**Sus scrofa A0A480K1P6 (Filamin-A isoform 1)**

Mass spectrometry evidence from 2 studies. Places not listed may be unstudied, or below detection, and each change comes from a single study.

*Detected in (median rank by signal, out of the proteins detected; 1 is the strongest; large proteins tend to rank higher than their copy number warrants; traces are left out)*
* small intestine submucosa | rank 6 of 1300 (1 study)
* vocal fold | rank 36 of 1600 (1 study)
* heart | rank 81 of 1400 (1 study)